== Zymomonas mobilis Peptidoglycan-binding LysM (ZMO0479) ==

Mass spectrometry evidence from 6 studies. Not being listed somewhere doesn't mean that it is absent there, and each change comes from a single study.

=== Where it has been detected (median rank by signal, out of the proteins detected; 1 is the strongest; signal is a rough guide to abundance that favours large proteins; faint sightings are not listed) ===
* cultured cells: rank 980 of 1600 (2 studies, 930 to 1000)

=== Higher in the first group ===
* oxygen exposure for 120 min vs anaerobic time zero, in Zymomonas mobilis ZM4 cultures in minimal glucose medium: 1.5-fold (n=3)
* sucrose-adapted growth vs glucose growth, in cell pellets of Zymomonas mobilis ZM4 expressing Caulobacter crescentus glycosyl hydrolase GH3: 2-fold (n=3)
* aerobic vs anaerobic growth, rich medium, stationary phase, in Zymomonas mobilis ZM4 cells grown in rich medium with glucose: 3-fold (n=3)
* 6 h vs first sample during ammonium-limited shift to N2 fixation, in anaerobic minimal-medium cultures of Zymomonas mobilis ZM4 grown on glucose: 1.7-fold (n=3)

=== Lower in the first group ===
* cellobiose-adapted growth vs glucose growth, in extracellular fraction (culture supernatant) of Zymomonas mobilis ZM4 expressing Caulobacter crescentus glycosyl hydrolase GH3: quantified only in glucose (n=3)
* 25% hydrolysate vs minimal medium, in Zymomonas mobilis ZM4 cultures grown anaerobically: 11-fold (n=3)
* 50% hydrolysate vs minimal medium, in Zymomonas mobilis ZM4 cultures grown anaerobically: 6.9-fold (n=3)
* 100% hydrolysate vs minimal medium, in Zymomonas mobilis ZM4 cultures grown anaerobically: 13-fold (n=3)